== Uncharacterized protein (UGGT1) in Cavia porcellus [H0VJA5] ==

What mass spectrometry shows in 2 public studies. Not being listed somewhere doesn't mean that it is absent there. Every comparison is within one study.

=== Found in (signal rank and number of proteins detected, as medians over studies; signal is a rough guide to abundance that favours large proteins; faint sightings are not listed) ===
  choroid  rank 210 of 6700 (1 study)
  sclera  rank 230 of 6100 (1 study)
  retina  rank 390 of 6600 (1 study)
  cochlea  rank 450 of 1300 (1 study)